== Mus musculus Greb1, Protein GREB1 ==

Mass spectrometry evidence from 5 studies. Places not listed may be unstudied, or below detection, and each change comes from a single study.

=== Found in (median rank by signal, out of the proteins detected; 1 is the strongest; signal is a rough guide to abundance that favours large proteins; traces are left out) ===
• posterior presomitic mesoderm; rank 1300 of 7400 (1 study)
• anterior presomitic mesoderm; rank 2200 of 7500 (1 study)
• ovary; rank 2600 of 6900 (2 studies, 2500 to 2600)
• somites; rank 2800 of 7500 (1 study)
• head; rank 3800 of 5800 (1 study)
• embryo; rank 4000 of 5700 (1 study)
• hepatoma cells; rank 5700 of 8600 (1 study)

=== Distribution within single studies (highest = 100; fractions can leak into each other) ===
• posterior presomitic mesoderm 100, anterior presomitic mesoderm 42, somites 26

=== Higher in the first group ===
• 120 h vs 0 h, in mouse embryonic stem cell-derived gastruloids: quantified only in 120 h (n=3)
• 96 h vs 0 h, in mouse embryonic stem cell-derived gastruloids: quantified only in 96 h (n=3)

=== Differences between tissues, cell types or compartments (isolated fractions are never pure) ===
• posterior PSM vs anterior PSM, in Mus musculus: 2.3x higher (n=3)
• somites vs anterior PSM at timepoint 1, in Mus musculus: 1.9x lower (n=4)
• somites vs anterior PSM at timepoint 2, in Mus musculus: 2x lower (n=4)